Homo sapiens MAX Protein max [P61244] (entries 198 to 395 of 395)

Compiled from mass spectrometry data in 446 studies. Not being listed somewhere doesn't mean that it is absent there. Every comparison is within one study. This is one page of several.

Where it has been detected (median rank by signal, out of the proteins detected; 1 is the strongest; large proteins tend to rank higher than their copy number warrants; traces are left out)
- SW1990 cells	no. 3900 of 7000 (1 study)
- KYSE-270 cells	no. 4300 of 8300 (1 study)
- PANC-1 cells	no. 4300 of 8200 (2 studies, 3900 to 4600)
- NCI-H1568 cells	no. 4000 of 7200 (1 study)
- Caco-2 cells (Homo sapiens with Severe acute respiratory syndrome coronavirus 2)	no. 4100 of 7400 (1 study)
- colorectal cancer organoids	no. 3700 of 6200 (1 study)
- dermal fibroblasts	no. 3800 of 6300 (2 studies, 2400 to 5100)
- gastric cancer cell lines	no. 4100 of 7500 (1 study)
- embryoid bodies	no. 4100 of 7200 (1 study)
- Caco-2 cells	no. 4100 of 7400 (1 study)
- BT-474 cells	no. 4100 of 7300 (2 studies, 3300 to 4800)
- OCI-AML5 cells	no. 3700 of 5900 (1 study)
- HaCaT cells	no. 4400 of 8400 (3 studies, 3900 to 4400)
- pancreatic neuroendocrine neoplasm	no. 4000 of 7000 (1 study)
- LM3 cells	no. 3500 of 5300 (1 study)
- A549 cells (Homo sapiens with Influenza A virus)	no. 4600 of 8800 (2 studies, 3600 to 5600)
- HT-1080 cells	no. 4000 of 6600 (2 studies, 3000 to 4900)
- Ewing sarcoma cells	no. 4200 of 7300 (1 study)
- foreskin fibroblasts	no. 4200 of 7200 (1 study)
- LM2 cells	no. 4200 of 7400 (1 study)
- kidney tubular epithelial cells	no. 4700 of 9200 (1 study)
- 22Rv1 cells	no. 4100 of 7000 (2 studies, 4000 to 4300)
- iPSC-derived cardiomyocytes	no. 5200 of 11000 (1 study)
- PLB-985 cells	no. 3800 of 5900 (1 study)
- HaCaT cells (Homo sapiens with Human alphaherpesvirus 1)	no. 3800 of 5800 (1 study)
- LP-1 cells	no. 4500 of 8100 (1 study)
- H441 cells	no. 4300 of 7600 (3 studies, 1900 to 4700)
- colorectal tumor	no. 5000 of 10000 (1 study)
- RKO cells	no. 4300 of 7300 (3 studies, 3300 to 4400)
- A549 cells	no. 4300 of 7400 (8 studies, middle half 4000 to 4600)
- low-grade serous ovarian carcinoma cell lines	no. 3700 of 5500 (1 study)
- MEL202 R625G-DEG cells	no. 4500 of 7900 (1 study)
- Panc 10.05 cells	no. 3700 of 5500 (1 study)
- osteoblasts	no. 4200 of 7100 (1 study)
- KM12L4a cells	no. 3800 of 5600 (1 study)
- testis	no. 3800 of 5700 (1 study)
- brain endothelial cells	no. 4700 of 8500 (1 study)
- HUVEC	no. 4700 of 8500 (3 studies, 4500 to 5000)
- Huh7 cells	no. 4400 of 7400 (7 studies, 3600 to 6800)
- LS174T cells	no. 4000 of 6000 (1 study)
- VL-17A cells	no. 4000 of 6100 (1 study)
- QBI-293 cells	no. 4300 of 7000 (1 study)
- 293T cells (Homo sapiens with Severe acute respiratory syndrome coronavirus 2)	no. 4500 of 7600 (1 study)
- HEK293 Flp-In cells	no. 4800 of 8400 (1 study)
- pericytes (Homo sapiens with Severe acute respiratory syndrome coronavirus 2)	no. 4200 of 6500 (1 study)
- bone marrow mesenchymal stem cells	no. 4400 of 7100 (1 study)
- iPSC-derived macrophages	no. 4400 of 7200 (2 studies, 3600 to 5300)
- AGS cells	no. 4200 of 6500 (2 studies, 3400 to 5000)
- ovarian tumor	no. 4700 of 8100 (2 studies, 4500 to 5000)
- LNCaP AI cells	no. 4300 of 6700 (1 study)
- liver metastasis	no. 4400 of 7000 (1 study)
- iPSC-derived midbrain progenitor cells	no. 4300 of 6700 (1 study)
- aortic endothelial cells	no. 4900 of 8600 (1 study)
- LS180 cells	no. 5500 of 11000 (1 study)
- embryonic stem cells	no. 4500 of 7200 (3 studies, 4300 to 5100)
- pericytes (Homo sapiens with Human immunodeficiency virus 1 with Severe acute respiratory syndrome coronavirus 2)	no. 4300 of 6500 (1 study)
- NCI-H292 cells	no. 4200 of 6000 (1 study)
- MOLM-13 cells	no. 4700 of 7600 (2 studies, 4000 to 5400)
- lung endothelial cells	no. 5000 of 8500 (1 study)
- metastatic pancreatic ductal adenocarcinoma tumor	no. 4500 of 7000 (1 study)
- LNCaP cells	no. 4800 of 7700 (2 studies, 4100 to 5600)
- cardiac endothelial cells	no. 5100 of 8400 (1 study)
- hTERT RPE-1 cells	no. 4900 of 7800 (2 studies, 4700 to 5100)
- BT-549 cells	no. 4800 of 7500 (1 study)
- MCF10A cells	no. 4700 of 7200 (3 studies, 3300 to 5100)
- iPSC-derived neuronal cells	no. 4900 of 7600 (1 study)
- LS1034 cells	no. 4900 of 7900 (1 study)
- NCI-H929 cells	no. 5200 of 8500 (1 study)
- A-498 cells	no. 4800 of 7400 (1 study)
- HT-29 cells	no. 5200 of 8300 (4 studies, 2400 to 5200)
- liver endothelial cells	no. 5200 of 8400 (1 study)
- Huh7 cells (Homo sapiens with Severe acute respiratory syndrome coronavirus 2)	no. 5000 of 7600 (1 study)
- blood outgrowth endothelial cells	no. 5200 of 8300 (1 study)
- kidney endothelial cells	no. 5300 of 8500 (1 study)
- RC-K8 cells	no. 5100 of 7800 (1 study)
- SK-MEL-28 cells	no. 6000 of 11000 (1 study)
- SU.86.86 cells	no. 5100 of 7900 (1 study)
- 1BR3-hTERT cells	no. 5000 of 7400 (1 study)
- cultured cancer cells	no. 5300 of 8300 (1 study)
- HMy2.C1R cells	no. 5100 of 7700 (1 study)
- induced neurons	no. 5100 of 7600 (3 studies, 2600 to 6100)
- iPSC-derived neural cells	no. 5400 of 8300 (1 study)
- 1321N1 cells	no. 6300 of 11000 (1 study)
- cerebral organoids	no. 5400 of 7800 (1 study)
- MDA-MB-468 cells	no. 7300 of 11000 (1 study)

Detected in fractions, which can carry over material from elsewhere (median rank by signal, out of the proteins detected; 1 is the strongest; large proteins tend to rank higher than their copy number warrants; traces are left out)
- MDA-MB-231 cells, perchloric acid-soluble fraction	no. 140 of 540 (1 study)
- U2OS cells, chromatin	no. 790 of 4400 (2 studies, 780 to 810)
- KBM-7 cells, chromatin	no. 820 of 3200 (1 study)
- MDA-MB-231 cells, nucleus	no. 1200 of 4600 (1 study)
- HEK293 cells, chromatin	no. 1200 of 4500 (1 study)

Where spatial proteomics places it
- nucleus	NCI-H1568 cells, NCI-H1975 cells, NCI-H2009 cells, NCI-H727 cells, U2OS cells, HEK293 cells, SGBS preadipocytes
- nucleosol	HCC827 cells, MCF7 cells, NCI-H322 cells

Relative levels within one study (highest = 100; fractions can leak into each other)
- RKO cells 100, induced pluripotent stem cells 63, HT-29 cells 46
- KG-1a cells 100, SET-2 cells 92, KG-1 cells 74, NB4 cells 69, down to HL-60 cells 17
- NALM-16 cells 100, COG-LL-319h cells 80, COG-LL-355h cells 77, Kasumi-9 cells 73, down to SUP-B15 cells 31
- KYSE-270 cells 100, SU.86.86 cells 50, TT cells 33, COR-L24 cells 32
- Jurkat cells 100, HEK293T cells 53, SK-N-AS cells 47, CAL-33 cells 30
- skull 100, vertebra 61, pelvis 48
- HEK293T cells 100, U2OS cells 66, HCT116 cells 63, RPE1 cells 43
- SNU-387 cells 100, PH5CH hepatocytes 88, SNU-182 cells 64, HepG2 cells 50, down to HLF cells 32
- HPAC cells 100, SW1990 cells 65, MIA PaCa-2 cells 63, Panc 10.05 cells 61, down to PANC-1 cells 24
- PH5CM-LTb1 cells 100, PH5CH-LTm cells 100, SNU-387 cells 82, PH5CH cells 72, down to HLF cells 26
- fractions of neural stem cells: nucleus 100, whole 29, cytosol 11
- NOMO-1 cells 100, MOLM-16 cells 79, K562 cells 48
- fractions of HEK293T cells: microsomes 100, whole 83, REEP5-positive ER membrane vesicles 51

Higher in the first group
- FBL knockdown vs scrambled control, 96 h — cultured human cells — 1.4× (n=3)
- 5 µM FRB56 vs untreated — patient-derived GNS166 glioma stem cells cultured as adherent neural stem cell cultures — 2.6× (n=4)
- CB093 (24 h) vs DMSO — human HCT-116 colon cancer cells — 1.9× (n=4)
- AAV5 triple transfection (72 h) vs mock transfection — human FreeStyle 293-F (HEK293) suspension cells — 2× (n=3)
- hypoxia (1% O2, 1 week) vs normoxia (21% O2) — human HEK293 wild-type cells — 1.8× (n=3)
- cPDS vs untreated — human HEK293T cells — 1.6× (n=5)
- co-culture with neural progenitor cells vs spheroids alone — human MCF-7 breast cancer cells FACS-sorted from 3D spheroids — 2.1× (n=4)
- IFN-γ (24 h) vs no IFN-γ, both with negative control siRNA — human NCI-H1944 lung adenocarcinoma cells — 1.5× (n=3)
- IFN-γ (24 h) vs no IFN-γ, both with PTP4A1 siRNA — human NCI-H1944 lung adenocarcinoma cells — 1.4× (n=3)
- IFN-γ (48 h) vs no IFN-γ, both with PTP4A1 siRNA — human NCI-H1944 lung adenocarcinoma cells — 1.3× (n=3)
- 500 nM brequinar (7 days) vs DMSO — human PaTu-8902 pancreatic cancer cells — 1.3× (n=3)
- PC3 prostate cancer cells vs benign RWPE-1 cells, both in MEM — human PC3 prostate cancer cells vs human RWPE-1 benign prostate epithelial cells — 2.1× (n=3)
- 10 µM TBBPA vs DMSO (8 days) — in vitro differentiated human SGBS adipocytes — 2× (n=4)
- 10 µM TBBPS vs DMSO (8 days) — in vitro differentiated human SGBS adipocytes — 1.6× (n=4)
- M1-like polarization (IFN-gamma + LPS) vs M0 macrophages — PMA-differentiated human THP-1 macrophages — 1.7× (n=3)
- temozolomide for 6 days vs untreated — human U251 glioblastoma cells under continuous temozolomide treatment — 1.5× (n=5)
- laminar shear stress vs static — human umbilical vein endothelial cells (HUVEC) cultured under flow or static conditions — 1.7× (n=4)

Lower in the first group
- PeS-9 (4 µM, 48 h) vs DMSO vehicle — human 22Rv1 prostate cancer cells — 2.1× (n=3)
- 22Rv1 prostate cancer cells vs benign RWPE-1 cells, both in MEM — human 22Rv1 prostate cancer cells vs human RWPE-1 benign prostate epithelial cells — 1.6× (n=3)
- EBV infection (4 days) vs uninfected — primary B cells isolated from human peripheral blood and cultured — 1.4× (n=3)
- EBV infection (7 days) vs uninfected — primary B cells isolated from human peripheral blood and cultured — 1.4× (n=3)
- EBV infection (14 days) vs uninfected — primary B cells isolated from human peripheral blood and cultured — 1.5× (n=3)
- EBV infection (28 days) vs uninfected — primary B cells isolated from human peripheral blood and cultured — 1.9× (n=3)
- SARS-CoV infection vs mock, both vehicle-treated — primary normal human bronchial epithelial cells (NHBE) grown in culture — 1.5× (n=6)
- differentiated cells vs stem cells — differentiated epithelial cells of human colon organoids grown in vitro vs stem cells of human colon organoids grown in vitro — 1.7× (n=3)
- gefitinib-resistant HCC827/GR vs parental HCC827 — human HCC827 lung adenocarcinoma cells — 3.8× (n=3)
- COX6B1 knockout vs wild type — human HEK293 cells — 1.6× (n=3)
- doxycycline-induced AFG3L2 E408Q vs uninduced (DMSO) — human HEK cells with inducible His-tagged AFG3L2 — 1.5× (n=5)
- MERS-CoV infection (24 h) vs mock — human Huh7 hepatoma cells — 1.5× (n=3)
- Ngn2-induced neurons (18 days) vs hiPSCs — human hiPSC-derived Ngn2-induced neurons vs human hiPSCs — 2.3× (n=2)
- day 2 vs day 0 of neuronal differentiation — H9 human embryonic stem cells differentiating into induced neurons by NGN2 induction — 1.4× (n=2)
- ATG12 knockout vs wild type — day-12 induced neurons derived from human H9 embryonic stem cells — 1.4× (n=3)
- day 7 of neuronal induction vs undifferentiated iPSCs — human iPSC-derived cells carrying doxycycline-inducible NGN2, cultured feeder-free — 2.1× (n=3)
- day 14 of neuronal induction vs undifferentiated iPSCs — human iPSC-derived cells carrying doxycycline-inducible NGN2, cultured feeder-free — 2.1× (n=3)
- day 13 of differentiation vs day 0 iPSCs — human Ff-I01 iPSCs differentiated into hepatocyte-like cells in 2D culture — 1.5× (n=3)
- day 17 of differentiation vs day 0 iPSCs — human Ff-I01 iPSCs differentiated into hepatocyte-like cells in 2D culture — 1.7× (n=2)
- day 21 of differentiation vs day 0 iPSCs — human Ff-I01 iPSCs differentiated into hepatocyte-like cells in 2D culture — 1.7× (n=3)
- RNF19B activation vs non-targeting control, both after CTL019 CAR-T cells — human JeKo-1 mantle cell lymphoma cells with CRISPR activation — 2.2× (n=3)
- PMA vs untreated, in SNORD127-inactivated cells — human K562 cells with SNORD127 gene inactivated — 1.7× (n=3)
- PMA vs untreated, in SNORD98-inactivated cells — human K562 cells with SNORD98 gene inactivated — 1.5× (n=4)
- 10 nM R1881 vs ethanol vehicle — human LNCaP cells grown in charcoal-stripped serum medium — 1.6× (n=3)
- palbociclib (7 days) vs DMSO, in serum-containing medium — human MDA-MB-231 breast cancer cells — 2.2× (n=2)
- palbociclib (7 days) vs DMSO, serum-free medium for the last 24 h — human MDA-MB-231 breast cancer cells — 1.7× (n=3)
- ONECUT2 induction with doxycycline vs uninduced — human NCI-H510 small cell lung cancer cells with doxycycline-inducible ONECUT2 — 1.7× (n=4)
- day 120 vs day 40 in hSYN1::dTomato+ neurons — hSYN1::dTomato-positive cells FACS-sorted from telencephalic organoids grown from human H9 dual reporter stem cells — 1.4× (n=3)
- day 8 vs day 0 of neuronal induction, 2D culture — human ReNcell neural stem cells differentiated into neurons — 1.9× (n=2)
- day 18 vs day 0 of neuronal induction, 2D culture — human ReNcell neural stem cells differentiated into neurons — 2.4× (n=2)
- day 8 vs day 0 of neuronal induction, 3D culture — human ReNcell neural stem cells differentiated into neurons — 2.1× (n=2)
- day 18 vs day 0 of neuronal induction, 3D culture — human ReNcell neural stem cells differentiated into neurons — 3.9× (n=2)
- palbociclib alone (enlarged) vs palbociclib plus Torin1 for 6 days — human RPE1 cells arrested in G1 with palbociclib — 1.7× (n=3)
- enlarged cells vs contact-inhibited cells, both in palbociclib for 6 days — human RPE1 cells arrested in G1 with palbociclib — 1.5× (n=3)
- FT671 vs DMSO, undifferentiated — human SH-SY5Y neuroblastoma cells — 5.1× (n=3)
- retinoic acid in 10% FBS for 6 days vs undifferentiated — human SH-SY5Y neuroblastoma cells — 1.8× (n=3)
- retinoic acid then retinoic acid plus TPA in 10% FBS for 6 days vs undifferentiated — human SH-SY5Y neuroblastoma cells — 2.2× (n=3)
- retinoic acid in 3% FBS for 6 days vs undifferentiated — human SH-SY5Y neuroblastoma cells — 1.6× (n=3)
- retinoic acid then retinoic acid plus TPA in 3% FBS for 6 days vs undifferentiated — human SH-SY5Y neuroblastoma cells — 1.6× (n=3)
- hypoxia vs normoxia, both at pH 6.4 — human SW1222 colorectal cancer cells — 2.1× (n=3)
- acidic pH 6.4 vs pH 7.4, both in hypoxia — human SW1222 colorectal cancer cells — 1.8× (n=3)
- PMA-differentiated M0 macrophages vs undifferentiated THP-1 monocytes — PMA-differentiated human THP-1 macrophages vs human THP-1 cells — 2.7× (n=3)
- 39 °C vs 37 °C in non-silencing control cells — human U-2 OS osteosarcoma cells — quantified only in control 37 °C (n=4)

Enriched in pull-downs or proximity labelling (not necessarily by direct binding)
- PLK1-3HA pull-down vs control pull-down — anti-HA pull-downs from human cultured cells arrested in mitosis with nocodazole and treated with BI-2536 — 8.2× (n=6)
- RING1B pull-down vs IgG control, cycling cells — anti-RING1B pull-downs from human fibroblasts vs anti-IgG pull-downs from human fibroblasts — quantified only in Cycling RING1B (n=3)
- RING1B pull-down vs IgG control, quiescent cells — anti-RING1B pull-downs from human fibroblasts vs anti-IgG pull-downs from human fibroblasts — quantified only in Quiescent RING1B (n=3)
- BirA*-FTO pull-down vs NLS-BirA* — streptavidin BioID pull-downs from human HEK293 T-REx Flp-In cells — 2.1× (n=4)
- BirA*-METTL3 (N-terminal) pull-down vs BirA* alone — streptavidin BioID pull-downs from human HEK293 T-REx Flp-In cells — 2.2× (n=4)
- HDAC1-FLAG pull-down vs control pull-down — anti-FLAG pull-downs from human HAP1 cells — quantified only in HDAC1-FLAG (n=3)
- wild-type HA-N-MYC pull-down vs control pull-down — anti-HA pull-downs from human HEK293 cells — quantified only in WT N-MYC (n=2)
- P44L HA-N-MYC pull-down vs control pull-down — anti-HA pull-downs from human HEK293 cells — quantified only in P44L N-MYC (n=2)
- GFP-TRIB3 pull-down vs GFP alone — anti-GFP pull-downs from human HEK293T cells transiently expressing GFP-fusion proteins — 6.5× (n=3)
- GFP-TRIB3 C-terminal deletion pull-down vs GFP alone — anti-GFP pull-downs from human HEK293T cells transiently expressing GFP-fusion proteins — 8.5× (n=3)
- double-stranded DNA oligomer 033 pull-down vs beads only — lysates of interferon-treated, differentiated HBV-replicating HepG2H1.3 cells, pulled down with streptavidin beads — quantified only in dsDNA 033 (n=4)
- wild-type consensus motif bait vs mutated consensus motif bait — DNA-bait pull-downs from extracts of human acute leukemia cells — quantified only in consensus wild-type (n=4)
- C/EBPα p42-BirA vs BirA alone — neutravidin pull-downs of biotinylated proteins from human NB4 cells expressing BirA ligase — 7.1× (n=8)
- C/EBPα p30-BirA vs BirA alone — neutravidin pull-downs of biotinylated proteins from human NB4 cells expressing BirA ligase — 14× (n=4)
- EZH2 ProtA-TurboID vs IgG control, after DMSO — human NCI-H69 small cell lung cancer cells — 3× (n=3)
- anti-PCGF6 pull-down vs rabbit IgG, DMSO-treated cells — RIME pull-downs from human OCI-Ly7 lymphoma cells — quantified only in PCGF6 DMSO (n=4)
- double-stranded ISD vs single-stranded ISD DNA — nucleic acid affinity pull-downs from lysates of human THP-1 cells — 13× (n=3)

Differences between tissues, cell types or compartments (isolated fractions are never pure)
- nucleus vs cytosol, resting cells — Homo sapiens CD4+ T cells — 5.8× higher (n=3)
- nucleus vs cytoplasm in mock-infected cells — Homo sapiens cultured cells — quantified only in mock nucleus (n=4)
- nuclear fraction vs cytoplasmic fraction — Homo sapiens HEK293F cells — quantified only in nucleus input (n=4)
- HepG2 cells vs PH5CH hepatocytes — Homo sapiens — 1.8× lower (n=3)
- HLE cells vs PH5CH hepatocytes — Homo sapiens — 2.4× lower (n=3)
- nucleus vs whole cell input — human neural stem cells — 3.3× higher (n=4)
- nucleus vs cytosol — human neural stem cells — 9.1× higher (n=4)
- hSYN1::dTomato+ neurons vs SOX2::EGFP+ progenitors at day 40 — Homo sapiens — 1.5× higher (n=3)
- RKO cells vs iPSCs — Homo sapiens — 1.6× higher (n=3)
- skull vs pelvis — Homo sapiens — 2.1× higher (n=15)
- skull vs vertebra — Homo sapiens — 1.6× higher (n=15)

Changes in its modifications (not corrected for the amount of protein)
- K24 acetylation (P61244): KANSL2 knockout vs wild type — human JJN3 multiple myeloma cells — 1.6× higher (n=4)
- K89 acetylation (P61244): MS-275 (3 µM, 24 h) vs untreated — human HAP1 cells — 1.4× higher (n=3)
- S11 phosphorylation (P61244): activation for 6 h vs unstimulated — human Jurkat T cells — 1.7× higher (n=3)
- S2 and/or S11 phosphorylation (P61244): DYRK1B-SFB overexpression (doxycycline, 36 h) vs DYRK1B control line — human RPE1 epithelial cells — 1.6× lower (n=2)
- S2 and/or S11 phosphorylation (P61244): 10 µM ALGERNON (72 h) vs untreated — human U251 glioblastoma cells — 1.6× higher (n=4)